Mus musculus Mpc1 (Mitochondrial pyruvate carrier 1)

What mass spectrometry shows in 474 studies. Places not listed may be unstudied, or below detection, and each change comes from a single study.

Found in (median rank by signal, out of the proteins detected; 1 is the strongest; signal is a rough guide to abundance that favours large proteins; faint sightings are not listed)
kidney tubules [rank 180 of 6100 (2 studies, 160 to 210)]
hippocampal graft (Homo sapiens with Mus musculus) [rank 300 of 7600 (1 study)]
primary neurons [rank 380 of 9200 (1 study)]
gastric epithelial cells [rank 270 of 4400 (1 study)]
brown adipose tissue [rank 290 of 4000 (10 studies, middle half 180 to 460)]
soleus muscle [rank 370 of 4200 (7 studies, 190 to 1100)]
heart infarct border zone [rank 310 of 2900 (1 study)]
right ventricle [rank 410 of 4900 (3 studies, 280 to 700)]
cardiomyocytes [rank 380 of 3400 (4 studies, 140 to 1400)]
adipose tissue [rank 560 of 6500 (1 study)]
heart [rank 420 of 3400 (31 studies, middle half 270 to 560)]
gastrocnemius muscle [rank 400 of 3100 (6 studies, 200 to 1100)]
quadriceps muscle [rank 430 of 3100 (3 studies, 170 to 1400)]
extensor digitorum longus muscle [rank 480 of 3400 (2 studies, 280 to 680)]
heart left ventricle [rank 450 of 2900 (7 studies, 110 to 1400)]
left ventricle [rank 680 of 4800 (5 studies, 210 to 1000)]
kidney [rank 670 of 4600 (27 studies, middle half 490 to 930)]
glomeruli [rank 980 of 9700 (1 study)]
brainstem [rank 710 of 5000 (2 studies, 690 to 730)]
skeletal muscle fibers [rank 450 of 1700 (2 studies, 270 to 640)]
spinal cord stem cell cultures [rank 980 of 7700 (1 study)]
spinal cord [rank 810 of 5300 (2 studies, 690 to 930)]
subcutaneous adipose tissue [rank 880 of 6200 (2 studies, 340 to 1400)]
thoracic aorta [rank 1000 of 7900 (1 study)]
tibialis anterior muscle [rank 510 of 2000 (3 studies, 410 to 1100)]
left atrium [rank 860 of 5500 (1 study)]
C2C12 myotubes [rank 850 of 5300 (2 studies, 310 to 1400)]
stomach [rank 1100 of 8000 (2 studies, 660 to 1500)]
right atrium [rank 890 of 5500 (1 study)]
kidney (Mus musculus with Mouse kidney parvovirus) [rank 560 of 2100 (1 study)]
kidney cortex [rank 500 of 1700 (1 study)]
rectus femoris muscle [rank 650 of 2700 (1 study)]
intestinal crypts [rank 830 of 3800 (2 studies, 760 to 890)]
3T3-L1 adipocytes [rank 640 of 2200 (1 study)]
hepatocytes [rank 1200 of 7100 (2 studies, 510 to 1800)]
intestinal epithelial cells [rank 1200 of 7300 (1 study)]
triceps brachii muscle [rank 650 of 2000 (1 study)]
liver [rank 1000 of 4800 (73 studies, middle half 660 to 1600)]
bone marrow inflammatory monocytes [rank 1200 of 6700 (1 study)]
skeletal muscle [rank 880 of 3200 (14 studies, middle half 630 to 1100)]
visceral adipose tissue [rank 1200 of 6300 (2 studies, 460 to 2000)]
aorta [rank 960 of 3600 (3 studies, 480 to 1300)]
muscle-tendon junction [rank 940 of 3400 (1 study)]
distal colon [rank 1300 of 6000 (1 study)]
circle of Willis [rank 1100 of 4000 (1 study)]
proximal colon [rank 1300 of 5900 (1 study)]
GT1-7 cells [rank 1000 of 3700 (1 study)]
Purkinje cells [rank 910 of 2600 (1 study)]
dorsal root ganglion [rank 1600 of 7900 (3 studies, 1200 to 2600)]
astrocytes [rank 1400 of 6200 (1 study)]
retina [rank 1200 of 4600 (8 studies, middle half 750 to 1700)]
granulosa cells [rank 1000 of 3200 (1 study)]
small intestine epithelium [rank 1300 of 4900 (1 study)]
brain endothelial cells [rank 1300 of 4900 (4 studies, 760 to 2600)]
cultured hippocampal neurons [rank 1300 of 4400 (1 study)]
pancreas [rank 1700 of 7400 (2 studies, 1400 to 1900)]
NSC-34 cells [rank 1600 of 6300 (1 study)]
gonadal white adipocytes [rank 1700 of 7600 (1 study)]
colon epithelial cells [rank 1400 of 4700 (3 studies, 940 to 3800)]
submandibular gland [rank 1200 of 3900 (1 study)]
bone marrow-derived dendritic cells [rank 1000 of 2600 (1 study)]
spinal cord macrophages [rank 1900 of 8400 (1 study)]
Neuro-2a cells [rank 1700 of 6900 (3 studies, 730 to 3100)]
ileum [rank 1600 of 6100 (1 study)]
immortalized bone marrow-derived macrophages [rank 1200 of 3500 (3 studies, 1000 to 2200)]
motor cortex [rank 960 of 2100 (1 study)]
brain [rank 1600 of 5400 (33 studies, middle half 1300 to 2400)]
flexor digitorum brevis muscle [rank 860 of 1700 (1 study)]
oocytes [rank 1500 of 4700 (2 studies, 850 to 2100)]
ear dermis [rank 960 of 2000 (1 study)]
medial prefrontal cortex [rank 1100 of 2400 (1 study)]
microglia [rank 1800 of 6100 (8 studies, middle half 1200 to 2000)]
lung tumor [rank 1700 of 5500 (1 study)]
sperm [rank 1400 of 3800 (2 studies, 790 to 2000)]
cerebellum [rank 1800 of 6300 (6 studies, 490 to 3100)]
jejunum [rank 2000 of 7600 (2 studies, 1800 to 2100)]
small intestine [rank 1900 of 6900 (1 study)]
epididymal white adipose tissue [rank 1600 of 4800 (5 studies, 1000 to 2500)]
glomerulus [rank 1500 of 4100 (4 studies, 1400 to 3800)]
J774A.1 cells [rank 1800 of 5900 (1 study)]
lung [rank 1800 of 6200 (10 studies, middle half 1400 to 2800)]
cardiac outflow tract [rank 1900 of 6200 (1 study)]
spermatocytes [rank 2000 of 7000 (1 study)]
cerebral cortex [rank 2000 of 6500 (10 studies, middle half 1000 to 2300)]
cortical GFP-negative cells [rank 1700 of 4700 (1 study)]
sciatic nerve [rank 2000 of 6700 (4 studies, 1200 to 2900)]
bone marrow-derived dendritic cells (Mus musculus with Murine coronavirus) [rank 1300 of 2600 (1 study)]
hematopoietic progenitor cells [rank 2000 of 6600 (1 study)]
cultured microglia [rank 2100 of 7000 (1 study)]
subcutaneous white adipose tissue [rank 2100 of 6900 (2 studies, 1300 to 2900)]
corpus callosum [rank 1800 of 5100 (2 studies, 1600 to 2100)]
hippocampal neurons [rank 2200 of 7300 (2 studies, 2000 to 2500)]
hippocampus [rank 1700 of 4300 (31 studies, middle half 1100 to 1900)]
striatum [rank 2000 of 5700 (7 studies, 890 to 2800)]
thymus [rank 2300 of 7900 (2 studies, 1300 to 3400)]
back skin dermis [rank 1100 of 1900 (1 study)]
alveolar macrophages [rank 1700 of 4000 (1 study)]
late 2-cell embryo [rank 2000 of 5200 (2 studies, 1800 to 2100)]
reprogrammed hepatocytes [rank 1700 of 3800 (1 study)]
cortico-hippocampal neurons [rank 1700 of 3800 (1 study)]
Hoxb8-derived macrophages [rank 1800 of 4300 (1 study)]
IMG microglial cells [rank 2400 of 7700 (2 studies, 2000 to 2900)]
cortex [rank 1800 of 4200 (1 study)]
late 1-cell embryo [rank 2000 of 5200 (2 studies, 1800 to 2300)]
embryonic fibroblasts [rank 2300 of 6900 (7 studies, 640 to 3300)]
sublingual gland [rank 1800 of 3900 (1 study)]
cortical neurons [rank 2300 of 5800 (4 studies, 1300 to 4400)]
colon [rank 1800 of 3700 (8 studies, middle half 1600 to 2300)]
Paneth cells [rank 2000 of 4600 (1 study)]
superior mesenteric artery [rank 1500 of 2400 (1 study)]
intestine [rank 2700 of 7800 (2 studies, 1900 to 3500)]
cortical astrocytes [rank 2500 of 6500 (1 study)]
back skin [rank 1900 of 3600 (1 study)]
osteoclasts [rank 1900 of 3500 (1 study)]
BV-2 cells [rank 2700 of 7100 (2 studies, 1600 to 3800)]
Th17 cells [rank 2500 of 6000 (1 study)]
spleen [rank 3000 of 8300 (5 studies, 2600 to 5100)]
NIH-3T3 cells [rank 2700 of 6800 (3 studies, 2000 to 3400)]
MII oocytes [rank 2400 of 5200 (2 studies, 2400 to 2500)]
testis [rank 3100 of 8500 (4 studies, 2100 to 6800)]
cortical cultures (Mus musculus with Human alphaherpesvirus 1) [rank 2200 of 4100 (1 study)]
prefrontal cortex [rank 2700 of 5600 (4 studies, 2000 to 3400)]
blood myeloid cells [rank 2800 of 6000 (1 study)]
diaphragm [rank 2800 of 6100 (1 study)]
ovary [rank 3000 of 6900 (2 studies, 2800 to 3200)]
olfactory bulb [rank 2600 of 5200 (2 studies, 990 to 4200)]
CD4+ T cells [rank 3000 of 7100 (5 studies, 3000 to 4000)]
RAW264.7 cells [rank 2700 of 5700 (2 studies, 2500 to 3000)]
Paneth cells (Mus musculus with Salmonella enterica) [rank 2400 of 4600 (1 study)]
Hepa 1-6 cells [rank 3200 of 7800 (1 study)]
bone marrow-derived macrophages [rank 2900 of 6300 (6 studies, 1500 to 5300)]
forebrain [rank 3200 of 7600 (1 study)]
blood basophils [rank 2200 of 3700 (1 study)]
alveolar type 2 cells [rank 2200 of 3700 (1 study)]
intestinal organoids [rank 2700 of 5300 (2 studies, 2600 to 2800)]
round spermatids [rank 3100 of 7000 (1 study)]
lung neutrophils [rank 2300 of 3800 (1 study)]
hypothalamus [rank 3100 of 6300 (3 studies, 2600 to 4100)]
ventral tegmental area [rank 2200 of 3200 (1 study)]
bone marrow monocytes [rank 2500 of 4100 (1 study)]
MEF cells [rank 2800 of 5100 (1 study)]
pancreatic islets [rank 3700 of 8400 (3 studies, 2100 to 4500)]
muscle [rank 2400 of 3500 (1 study)]
nucleus pulposus [rank 2700 of 4300 (1 study)]
N9 microglia [rank 3300 of 6300 (1 study)]
CD8+ T cells [rank 3700 of 6900 (6 studies, 2300 to 4400)]
spermatogonia [rank 3800 of 7300 (1 study)]
cortical cultures [rank 2900 of 4200 (1 study)]
fibroblasts [rank 4100 of 7900 (1 study)]
cancer-associated fibroblasts [rank 3400 of 5500 (1 study)]
activated B cells [rank 4000 of 7800 (2 studies, 3900 to 4200)]
nucleus accumbens [rank 3400 of 5400 (1 study)]
BMA3.1A7 cells [rank 3500 of 5500 (1 study)]
skin fibroblasts [rank 3500 of 5400 (1 study)]
lung fibroblasts [rank 4200 of 7100 (1 study)]
MH22a cells [rank 3900 of 6300 (1 study)]
B cells [rank 3900 of 6000 (1 study)]
thalamus [rank 5200 of 8800 (1 study)]

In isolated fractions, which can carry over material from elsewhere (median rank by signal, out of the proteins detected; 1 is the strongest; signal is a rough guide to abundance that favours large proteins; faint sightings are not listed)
inferior colliculus, synaptosome-enriched P2 fraction [rank 200 of 4700 (1 study)]
striatum, synaptic membranes [rank 160 of 2400 (1 study)]
brown adipocytes, mitochondria [rank 200 of 3200 (1 study)]
kidney tubular epithelial cells, mitochondria [rank 170 of 1400 (1 study)]
brown adipose tissue, mitochondria [rank 170 of 1100 (6 studies, 70 to 300)]
heart, integral membranes [rank 180 of 1100 (1 study)]
heart, mitochondria [rank 190 of 990 (8 studies, middle half 140 to 220)]
kidney, mitochondria [rank 260 of 1600 (1 study)]
kidney, integral membranes [rank 270 of 1700 (1 study)]
heart, decellularized extracellular matrix [rank 350 of 2600 (1 study)]
heart, membranes [rank 420 of 3800 (2 studies, 150 to 690)]
hippocampus, autophagic vesicles [rank 330 of 1800 (1 study)]
hippocampus, synaptosomes [rank 740 of 8100 (1 study)]
liver, membranes [rank 480 of 3500 (1 study)]
brain microvessels, microvascular fragments [rank 800 of 9100 (1 study)]
brain, mitochondria [rank 440 of 2500 (2 studies, 190 to 680)]
skeletal muscle, mitochondria [rank 280 of 1000 (1 study)]
skeletal muscle, integral membranes [rank 320 of 1100 (1 study)]
striatum, synaptosomes [rank 880 of 7800 (1 study)]
liver, mitochondria [rank 400 of 1600 (5 studies, 260 to 630)]
skeletal muscle, insoluble fraction [rank 500 of 1800 (1 study)]
cortical neuron soma, soma [rank 1100 of 5800 (1 study)]
cerebral cortex, synaptosomes [rank 1200 of 6400 (2 studies, 890 to 1400)]
bone marrow, membranes [rank 1400 of 8500 (1 study)]
heart left ventricle, soluble fraction [rank 940 of 3800 (1 study)]
mesothelial cells, membranes [rank 1200 of 6000 (1 study)]
retina, membranes [rank 1000 of 4200 (1 study)]
small intestinal epithelial cells, membranes [rank 1400 of 6400 (1 study)]
cerebral cortex, cytosol [rank 2200 of 8200 (1 study)]

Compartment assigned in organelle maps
mitochondrion [liver, E14TG2a cells]

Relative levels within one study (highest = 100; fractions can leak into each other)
brown adipose tissue mitochondria 100, heart mitochondria 40, liver mitochondria 23, kidney mitochondria 19
right ventricle 100, right atrium 37, left atrium 36, left ventricle 34
kidney 100, liver 52, brain 34
skeletal muscle 100, muscle-tendon junction 42, tendon 9
microglia 100, BV-2 cells 48, cultured microglia 22
kidney 100, liver 59, brain 38
dorsal spinal cord 100, dorsal root ganglion 25, sciatic nerve 22
cerebellum 100, septum 98, striatum 82, tectum 75, down to frontal cortex 39

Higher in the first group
primary B cells from mouse lymph nodes; activated vs naive: 1.6x (n=3)
brain of C57BL/6J mice; 4 weeks vs 1 week of age: 1.9x (n=9)
C2C12 mouse myoblast cells; Zbed6 knockout vs wild type: 1.7x
mouse embryonic fibroblasts and early iPSC colonies during reprogramming with Yamanaka factors; CYLD-deficient vs wild-type, day 3 of reprogramming: 1.9x (n=3)
mouse embryonic fibroblasts and early iPSC colonies during reprogramming with Yamanaka factors; CYLD-deficient vs wild-type, day 4 of reprogramming: 1.6x (n=3)
cultured early preimplantation embryos of mice; cycloheximide (9 h) vs untreated (9 h): 3.3x (n=2)
mini-gut organoids grown from mouse Lgr5+ intestinal stem cells in Matrigel; differentiated enterocyte-like state (Wnt inhibition with IWP-2) vs crypt-like state (Wnt stimulation with CHIR99021): 1.7x (n=3)
mini-gut organoids grown in Matrigel from mouse Lgr5+ intestinal stem cells; differentiated (Wnt inhibition, IWP-2) vs crypt-like (Wnt stimulation, CHIR99021): 1.7x (n=3)
kidney of C57BL/6J mice; 4 weeks vs 1 week of age: 4.8x (n=10)
ultrapure mitochondria isolated from liver of adult male C57BL/6N mice on a chow diet; IMT vs vehicle, both on a chow diet: 1.8x (n=3)
ultrapure mitochondria isolated from liver of adult male C57BL/6N mice on a high-fat diet; IMT vs vehicle, both on a high-fat diet: 1.7x (n=3)
liver of female Lal-/- (lysosomal acid lipase-deficient) mice; lanifibranor (30 mg/kg, 21 days) vs vehicle: 4.6x (n=4)
quiescent primary lung fibroblasts from mice, grown to confluence in culture; 32 °C vs 37 °C, both in 350 mOsm/l medium: 1.8x (n=2)
mouse MIN6 pancreatic beta-cells; Tmed6 knockdown vs control: 1.8x (n=4)
oocytes isolated from mouse ovaries; postnatal day 15 vs day 10: 1.5x (n=6)
YFP-high sorted Purkinje neurons of mice; Mfn2 knockout vs control, at 8 weeks: 1.8x (n=3)
sorted male germ cells from mouse testis; zygotene vs leptotene spermatocytes: 2.6x (n=3)
subcutaneous white adipose tissue of male C57BL/6J mice; cold (5 °C) vs thermoneutral (30 °C), 3 weeks: 5.8x (n=5)
white adipose tissue of mice; 5% protein vs 20% protein diet, both high-carbohydrate, wild type: 2.1x (n=4)

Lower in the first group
3T3-L1 adipocytes differentiated in culture; Lactobacillus reuteri lysate vs untreated, day 8 of differentiation: 1.8x (n=4)
aorta of Ldlr-deficient mice; high-fat diet vs regular chow diet, 3 months: 1.7x (n=4)
interscapular brown adipose tissue of mice; high-fat diet vs normal chow diet: 1.4x (n=4)
brown adipose tissue of mice; 12 weeks high-fat diet vs chow diet, in wild type: 1.5x (n=4)
cerebellum of adult mice; insulin glargine vs vehicle, in Atm knockout: 2.9x (n=3)
EpCAM+ colonic epithelial cells sorted from distal colon of C57BL/6 mice; wild-type C. rodentium-attached cells (6 dpi) vs uninfected: 1.7x (n=3)
EpCAM+ colonic epithelial cells sorted from distal colon of C57BL/6 mice; CRM12 C. rodentium-attached cells (6 dpi) vs uninfected: 1.6x (n=3)
in vitro activated cytotoxic T lymphocytes from mouse, maintained in IL-2; Usp30 knockout vs wild type, IL-2 maintained: 2.7x (n=4)
in vitro activated cytotoxic T lymphocytes from mouse, maintained in IL-2; Usp30 knockout vs wild type, both restimulated with anti-CD3 for 4.5 h: 2.4x (n=4)
in vitro activated cytotoxic T lymphocytes from mouse, maintained in IL-2; Usp30 knockout vs wild type, both restimulated with anti-CD3 for 4.5 h plus cycloheximide: 2.9x (n=4)
duodenum of adult MCPT5WT x ST2f/f littermate control mice; Hpb infection (day 14) vs naive, in control mice: 1.5x (n=4)
gastrocnemius muscle of adult male mice; muscle-specific Taz knockout vs wild type, both on high-fat control diet: 1.5x (n=5)
gastrocnemius muscle of adult male mice; muscle-specific Taz knockout vs wild type, both on high-fat diet with fish oil: 1.7x (n=4)
mitochondria isolated from hearts of mice; intermittent time-restricted feeding vs ad libitum feeding, in wild type: 1.7x (n=4)
heart tissue of mice; heterozygous Chchd10 mutant knock-in vs wild type: 3.1x (n=4)
heart tissue of mice; Barth syndrome model vs wild type, both given solvent: 4.1x (n=3)
hearts of mice; AAV wild-type Rbm20 vs PBS, in wild-type mice: 1.4x (n=4)
hearts of mice; Rbm20-R636Q homozygous (DCM) vs wild type, both given PBS: 1.4x (n=4)
heart of mice fed regular chow or nicotinamide riboside chow; Taz knockout vs wild type, both on regular chow: 2.3x (n=6)
NP-40 soluble fraction of left ventricles of 14-17 week old mice; Rbm20 P635L knock-in vs wild type: 1.6x (n=6)
NP-40 soluble fraction of left ventricles of 14-17 week old mice; Rbm20 R636Q knock-in vs wild type: 1.3x (n=6)
intestinal epithelial cells isolated from the colon of mice; wild-type Citrobacter rodentium infection vs uninfected: 1.4x (n=2)
kidney of adult mice; unilateral ureteral obstruction vs sham operation: 8.6x (n=5)
liver of C57BL/6N-background mice; Apc/Smad4 intestinal cancer cachexia vs wild-type littermates, females: 1.4x (n=2)
liver of BALB/c nude mice; SEKI melanoma xenograft cachexia vs tumour-free controls, females: 1.4x (n=2)
livers of adult female mice after 24 h fasting; hepatocyte Tsc1 knockout with RagA GTP vs wild type: 1.8x (n=4)
liver of mice; advanced NASH (fibrotic) vs normal: 1.5x (n=8)
mouse embryonic fibroblast (MEF) cells; osmotic stress (sucrose 450 mosm/L, 24 h) vs control medium, both mock transfected: 2x (n=5)
oocytes isolated from mouse ovaries; postnatal day 5 vs day 2: 1.5x (n=6)
primary hepatocytes isolated from liver of adult male C57BL/6NTac mice and 2D-cultured vs liver of adult male C57BL/6NTac mice; 24 h 2D culture of primary hepatocytes vs whole liver: quantified only in Liver (n=8)
right ventricle of mice; Pkp2 conditional knockout vs control: 1.6x (n=5)
right ventricle of adult mice; chronic hypoxia vs standard chow diet (normoxia): 2x (n=4)
sorted male germ cells from mouse testis; round spermatids vs late diplotene spermatocytes: 3.2x (n=3)
back skin of adult mice; imiquimod with vehicle gel vs vehicle gel only: 1.5x (n=6)

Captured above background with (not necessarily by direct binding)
streptavidin pull-downs of biotinylated proteins from isolated cortical blood vessels of adult mice with astrocyte-specific AAV expression; astrocyte TurboID endfoot pull-down vs tdTomato control pull-down, both PBS-injected: quantified only in TurboID PBS (n=3)
streptavidin pull-downs of biotinylated proteins from isolated cortical blood vessels of adult mice with astrocyte-specific AAV expression; astrocyte TurboID endfoot pull-down vs tdTomato control pull-down, both LPS-injected: quantified only in TurboID LPS (n=3)
microcystin-LR bead pull-downs from mouse embryonic fibroblasts; microcystin-LR beads vs empty beads, double knockout cells: 2.5x (n=3)
streptavidin pull-downs of mitochondrial proximity-labeled proteins from dissociated kidney cells of healthy C57BL/6 mice; photocatalyst CAT-S labeling vs no-catalyst control: 4.9x (n=3)
anti-GFP pull-downs from mouse MIN6 cells expressing GFP-liprin-α1 vs anti-GFP pull-downs from mouse MIN6 cells expressing GFP; GFP-liprin-α1 pull-down vs GFP alone, basal glucose: quantified only in Liprin basal (n=3)

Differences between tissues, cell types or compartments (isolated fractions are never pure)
Mus musculus; brain capillary fraction vs whole brain lysate: 1.9x lower (n=4)
Mus musculus; cerebellum vs frontal cortex: 2.1x higher (n=8)
Mus musculus; dorsal spinal cord vs dorsal root ganglia: 4.1x higher (n=6)
Mus musculus mitochondria; heart vs brown adipose tissue: 2.2x lower (n=5)
Mus musculus; kidney vs brain: 2.9x higher (n=2)
Mus musculus; kidney vs brain: 2.6x higher (n=2)
Mus musculus nuclear extract; kidney vs liver, ZT10: 2.2x higher (n=3)
Mus musculus mitochondria; liver vs heart: 1.8x lower (n=5)
hepatocytes sorted by CD73 and E-cadherin from mouse liver; lobule layer 8 vs lobule layer 1: 1.6x lower (n=5)
Mus musculus; liver vs brain: 1.6x higher (n=2)
Mus musculus; lung vs kidney: quantified only in kidney (n=3)
Mus musculus membranes; lung vs liver: quantified only in Liver untreated (n=3)
heart tissue of mice; right atrium vs right ventricle: 2.8x lower (n=3)
soleus muscle of mice, dissected into parts; tendon vs central muscle: 11x lower (n=4)
soleus muscle of mice, dissected into parts; tendon vs muscle-tendon junction: 5.1x lower (n=4)